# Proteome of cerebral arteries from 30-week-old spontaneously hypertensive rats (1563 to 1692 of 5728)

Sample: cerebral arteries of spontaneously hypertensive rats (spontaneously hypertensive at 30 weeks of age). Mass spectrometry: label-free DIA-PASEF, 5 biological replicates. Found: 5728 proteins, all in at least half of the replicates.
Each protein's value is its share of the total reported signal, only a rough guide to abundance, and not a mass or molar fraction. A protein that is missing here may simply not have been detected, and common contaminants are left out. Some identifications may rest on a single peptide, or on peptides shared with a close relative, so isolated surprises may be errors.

{"rank": 1563, "gene": "Sdf2", "protein": "", "amount (ppm)": 120}
{"rank": 1564, "gene": "Pyroxd2", "protein": "Pyridine nucleotide-disulfide oxidoreductase domain-containing protein 2", "amount (ppm)": 120}
{"rank": 1565, "gene": "Frat2", "protein": "", "amount (ppm)": 120}
{"rank": 1566, "gene": "Abcb8", "protein": "Mitochondrial potassium channel ATP-binding subunit", "amount (ppm)": 120}
{"rank": 1567, "gene": "Aldh18a1", "protein": "", "amount (ppm)": 120}
{"rank": 1568, "gene": "Cdk5rap3", "protein": "CDK5 regulatory subunit-associated protein 3", "amount (ppm)": 120}
{"rank": 1569, "gene": "Mff", "protein": "Mitochondrial fission factor", "amount (ppm)": 120}
{"rank": 1570, "gene": "Pin1", "protein": "", "amount (ppm)": 120}
{"rank": 1571, "gene": "Mrgprf", "protein": "Mas-related G-protein coupled receptor member F", "amount (ppm)": 120}
{"rank": 1572, "gene": "Preb", "protein": "Guanine nucleotide-exchange factor SEC12", "amount (ppm)": 120}
{"rank": 1573, "gene": "Actl6a", "protein": "", "amount (ppm)": 120}
{"rank": 1574, "gene": "Ube2m", "protein": "", "amount (ppm)": 120}
{"rank": 1575, "gene": "Ppm1f", "protein": "Protein phosphatase 1F", "amount (ppm)": 120}
{"rank": 1576, "gene": "Shmt2", "protein": "", "amount (ppm)": 120}
{"rank": 1577, "gene": "Hnrnpdl", "protein": "Heterogeneous nuclear ribonucleoprotein D-like", "amount (ppm)": 120}
{"rank": 1578, "gene": "Hsdl1", "protein": "Inactive hydroxysteroid dehydrogenase-like protein 1", "amount (ppm)": 120}
{"rank": 1579, "gene": "Slc4a4", "protein": "Electrogenic sodium bicarbonate cotransporter 1", "amount (ppm)": 120}
{"rank": 1580, "gene": "Snta1", "protein": "", "amount (ppm)": 120}
{"rank": 1581, "gene": "Ppic", "protein": "", "amount (ppm)": 120}
{"rank": 1582, "gene": "Msra", "protein": "Mitochondrial peptide methionine sulfoxide reductase", "amount (ppm)": 120}
{"rank": 1583, "gene": "Aass", "protein": "Alpha-aminoadipic semialdehyde synthase, mitochondrial", "amount (ppm)": 120}
{"rank": 1584, "gene": "Nudt5", "protein": "ADP-sugar pyrophosphatase", "amount (ppm)": 120}
{"rank": 1585, "gene": "Ptbp3", "protein": "Polypyrimidine tract-binding protein 3", "amount (ppm)": 120}
{"rank": 1586, "gene": "Abhd14b", "protein": "Putative protein-lysine deacylase ABHD14B", "amount (ppm)": 120}
{"rank": 1587, "gene": "Prep", "protein": "Prolyl endopeptidase", "amount (ppm)": 120}
{"rank": 1588, "gene": "Elp2", "protein": "Elongator complex protein 2", "amount (ppm)": 120}
{"rank": 1589, "gene": "Tmlhe", "protein": "Trimethyllysine dioxygenase, mitochondrial", "amount (ppm)": 120}
{"rank": 1590, "gene": "Igtp", "protein": "", "amount (ppm)": 120}
{"rank": 1591, "gene": "Ppp1ca", "protein": "Serine/threonine-protein phosphatase PP1-alpha catalytic subunit", "amount (ppm)": 120}
{"rank": 1592, "gene": "Stxbp3", "protein": "", "amount (ppm)": 120}
{"rank": 1593, "gene": "Mtap", "protein": "", "amount (ppm)": 120}
{"rank": 1594, "gene": "Nfu1", "protein": "", "amount (ppm)": 120}
{"rank": 1595, "gene": "Ktn1", "protein": "", "amount (ppm)": 120}
{"rank": 1596, "gene": "Ctsh", "protein": "Pro-cathepsin H", "amount (ppm)": 120}
{"rank": 1597, "gene": "Erc1", "protein": "ELKS/Rab6-interacting/CAST family member 1", "amount (ppm)": 120}
{"rank": 1598, "gene": "Snrpd3", "protein": "", "amount (ppm)": 120}
{"rank": 1599, "gene": "F13a1", "protein": "Coagulation factor XIII A chain", "amount (ppm)": 120}
{"rank": 1600, "gene": "Akt1", "protein": "RAC-alpha serine/threonine-protein kinase", "amount (ppm)": 120}
{"rank": 1601, "gene": "Dhx15", "protein": "", "amount (ppm)": 120}
{"rank": 1602, "gene": "Mmrn2", "protein": "", "amount (ppm)": 120}
{"rank": 1603, "gene": "Itpr3", "protein": "Inositol 1,4,5-trisphosphate-gated calcium channel ITPR3", "amount (ppm)": 120}
{"rank": 1604, "gene": "Pir", "protein": "Pirin", "amount (ppm)": 120}
{"rank": 1605, "gene": "Mapt", "protein": "Microtubule-associated protein tau", "amount (ppm)": 120}
{"rank": 1606, "gene": "LOC100360940", "protein": "", "amount (ppm)": 120}
{"rank": 1607, "gene": "Atp2b2", "protein": "Plasma membrane calcium-transporting ATPase 2", "amount (ppm)": 120}
{"rank": 1608, "gene": "Pacsin3", "protein": "", "amount (ppm)": 120}
{"rank": 1609, "gene": "Lypla2", "protein": "Acyl-protein thioesterase 2", "amount (ppm)": 120}
{"rank": 1610, "gene": "Ahsa1", "protein": "", "amount (ppm)": 120}
{"rank": 1611, "gene": "Actg2", "protein": "Actin, gamma-enteric smooth muscle", "amount (ppm)": 120}
{"rank": 1612, "gene": "Ndufa13-ps1", "protein": "", "amount (ppm)": 120}
{"rank": 1613, "gene": "Psap", "protein": "Prosaposin", "amount (ppm)": 120}
{"rank": 1614, "gene": "Mras", "protein": "Ras-related protein M-Ras", "amount (ppm)": 120}
{"rank": 1615, "gene": "Agpat1", "protein": "", "amount (ppm)": 120}
{"rank": 1616, "gene": "Srsf2", "protein": "Serine/arginine-rich splicing factor 2", "amount (ppm)": 120}
{"rank": 1617, "gene": "Kpna3", "protein": "", "amount (ppm)": 120}
{"rank": 1618, "gene": "Cd82", "protein": "CD82 antigen", "amount (ppm)": 120}
{"rank": 1619, "gene": "Thrap3", "protein": "Thyroid hormone receptor-associated protein 3", "amount (ppm)": 120}
{"rank": 1620, "gene": "Glod4", "protein": "Glyoxalase domain-containing protein 4", "amount (ppm)": 120}
{"rank": 1621, "gene": "Rer1", "protein": "Protein RER1", "amount (ppm)": 120}
{"rank": 1622, "gene": "Pabpc1", "protein": "Polyadenylate-binding protein 1", "amount (ppm)": 120}
{"rank": 1623, "gene": "Synpo2l", "protein": "", "amount (ppm)": 120}
{"rank": 1624, "gene": "Cant1", "protein": "Soluble calcium-activated nucleotidase 1", "amount (ppm)": 120}
{"rank": 1625, "gene": "Cilp", "protein": "", "amount (ppm)": 120}
{"rank": 1626, "gene": "Ppp1r9a", "protein": "Neurabin-1", "amount (ppm)": 120}
{"rank": 1627, "gene": "Arhgef17", "protein": "", "amount (ppm)": 120}
{"rank": 1628, "gene": "Rap2b", "protein": "Ras-related protein Rap-2b", "amount (ppm)": 120}
{"rank": 1629, "gene": "Htra1", "protein": "Serine protease HTRA1", "amount (ppm)": 120}
{"rank": 1630, "gene": "Tsg101", "protein": "Tumor susceptibility gene 101 protein", "amount (ppm)": 110}
{"rank": 1631, "gene": "Ssr3", "protein": "Translocon-associated protein subunit gamma", "amount (ppm)": 110}
{"rank": 1632, "gene": "Commd3", "protein": "COMM domain-containing protein 3", "amount (ppm)": 110}
{"rank": 1633, "gene": "Epn2", "protein": "Epsin-2", "amount (ppm)": 110}
{"rank": 1634, "gene": "Aaas", "protein": "", "amount (ppm)": 110}
{"rank": 1635, "gene": "Dnajc11", "protein": "", "amount (ppm)": 110}
{"rank": 1636, "gene": "Eef1b2", "protein": "Elongation factor 1-beta", "amount (ppm)": 110}
{"rank": 1637, "gene": "Mat2a", "protein": "S-adenosylmethionine synthase isoform type-2", "amount (ppm)": 110}
{"rank": 1638, "gene": "Tsfm", "protein": "Elongation factor Ts, mitochondrial", "amount (ppm)": 110}
{"rank": 1639, "gene": "Itih5", "protein": "", "amount (ppm)": 110}
{"rank": 1640, "gene": "Dync1li2", "protein": "Cytoplasmic dynein 1 light intermediate chain 2", "amount (ppm)": 110}
{"rank": 1641, "gene": "Dnaja3", "protein": "", "amount (ppm)": 110}
{"rank": 1642, "gene": "Itga6", "protein": "", "amount (ppm)": 110}
{"rank": 1643, "gene": "Itga9", "protein": "", "amount (ppm)": 110}
{"rank": 1644, "gene": "Smu1", "protein": "WD40 repeat-containing protein SMU1", "amount (ppm)": 110}
{"rank": 1645, "gene": "Ccs", "protein": "Copper chaperone for superoxide dismutase", "amount (ppm)": 110}
{"rank": 1646, "gene": "Arl8b", "protein": "ADP-ribosylation factor-like protein 8B", "amount (ppm)": 110}
{"rank": 1647, "gene": "Mapk14", "protein": "Mitogen-activated protein kinase 14", "amount (ppm)": 110}
{"rank": 1648, "gene": "Rpa2", "protein": "Replication protein A 32 kDa subunit", "amount (ppm)": 110}
{"rank": 1649, "gene": "P2rx7", "protein": "P2X purinoceptor 7", "amount (ppm)": 110}
{"rank": 1650, "gene": "Rab2b", "protein": "", "amount (ppm)": 110}
{"rank": 1651, "gene": "Dpp3", "protein": "Dipeptidyl peptidase 3", "amount (ppm)": 110}
{"rank": 1652, "gene": "Slc2a4", "protein": "Solute carrier family 2, facilitated glucose transporter member 4", "amount (ppm)": 110}
{"rank": 1653, "gene": "Myo6", "protein": "", "amount (ppm)": 110}
{"rank": 1654, "gene": "Ppp2r5e", "protein": "", "amount (ppm)": 110}
{"rank": 1655, "gene": "Tmx2", "protein": "Thioredoxin-related transmembrane protein 2", "amount (ppm)": 110}
{"rank": 1656, "gene": "Fau", "protein": "", "amount (ppm)": 110}
{"rank": 1657, "gene": "Sec63", "protein": "", "amount (ppm)": 110}
{"rank": 1658, "gene": "Acss2", "protein": "", "amount (ppm)": 110}
{"rank": 1659, "gene": "Pdpr", "protein": "", "amount (ppm)": 110}
{"rank": 1660, "gene": "Emb", "protein": "Embigin", "amount (ppm)": 110}
{"rank": 1661, "gene": "Fnbp1", "protein": "Formin-binding protein 1", "amount (ppm)": 110}
{"rank": 1662, "gene": "Ssbp1", "protein": "Single-stranded DNA-binding protein, mitochondrial", "amount (ppm)": 110}
{"rank": 1663, "gene": "Acot7", "protein": "Cytosolic acyl coenzyme A thioester hydrolase", "amount (ppm)": 110}
{"rank": 1664, "gene": "Specc1", "protein": "", "amount (ppm)": 110}
{"rank": 1665, "gene": "Scamp2", "protein": "", "amount (ppm)": 110}
{"rank": 1666, "gene": "Bdh1", "protein": "D-beta-hydroxybutyrate dehydrogenase, mitochondrial", "amount (ppm)": 110}
{"rank": 1667, "gene": "Rab3gap1", "protein": "Rab3 GTPase-activating protein catalytic subunit", "amount (ppm)": 110}
{"rank": 1668, "gene": "Kdsr", "protein": "", "amount (ppm)": 110}
{"rank": 1669, "gene": "Renbp", "protein": "N-acylglucosamine 2-epimerase", "amount (ppm)": 110}
{"rank": 1670, "gene": "Atxn10", "protein": "Ataxin-10", "amount (ppm)": 110}
{"rank": 1671, "gene": "Pdia5", "protein": "Protein disulfide-isomerase A5", "amount (ppm)": 110}
{"rank": 1672, "gene": "Mri1", "protein": "Methylthioribose-1-phosphate isomerase", "amount (ppm)": 110}
{"rank": 1673, "gene": "Pde6d", "protein": "", "amount (ppm)": 110}
{"rank": 1674, "gene": "Ints1", "protein": "", "amount (ppm)": 110}
{"rank": 1675, "gene": "Nup58", "protein": "Nucleoporin p58/p45", "amount (ppm)": 110}
{"rank": 1676, "gene": "Sfrp1", "protein": "Secreted frizzled-related protein 1", "amount (ppm)": 110}
{"rank": 1677, "gene": "Luc7l2", "protein": "", "amount (ppm)": 110}
{"rank": 1678, "gene": "Psmb2", "protein": "Proteasome subunit beta type-2", "amount (ppm)": 110}
{"rank": 1679, "gene": "Nudt9", "protein": "ADP-ribose pyrophosphatase, mitochondrial", "amount (ppm)": 110}
{"rank": 1680, "gene": "Cul3", "protein": "Cullin-3", "amount (ppm)": 110}
{"rank": 1681, "gene": "Cops6", "protein": "", "amount (ppm)": 110}
{"rank": 1682, "gene": "Gabarapl1", "protein": "Gamma-aminobutyric acid receptor-associated protein-like 1", "amount (ppm)": 110}
{"rank": 1683, "gene": "Daam1", "protein": "", "amount (ppm)": 110}
{"rank": 1684, "gene": "Kcnt1", "protein": "Potassium channel subfamily T member 1", "amount (ppm)": 110}
{"rank": 1685, "gene": "Gfm1", "protein": "Elongation factor G, mitochondrial", "amount (ppm)": 110}
{"rank": 1686, "gene": "Galnt1", "protein": "Polypeptide N-acetylgalactosaminyltransferase 1", "amount (ppm)": 110}
{"rank": 1687, "gene": "Pawr", "protein": "PRKC apoptosis WT1 regulator protein", "amount (ppm)": 110}
{"rank": 1688, "gene": "Cpsf6", "protein": "", "amount (ppm)": 110}
{"rank": 1689, "gene": "Scn7a", "protein": "Sodium channel protein type 7 subunit alpha", "amount (ppm)": 110}
{"rank": 1690, "gene": "Pptc7", "protein": "", "amount (ppm)": 110}
{"rank": 1691, "gene": "Mpc2", "protein": "Mitochondrial pyruvate carrier 2", "amount (ppm)": 110}
{"rank": 1692, "gene": "Dtd1", "protein": "", "amount (ppm)": 110}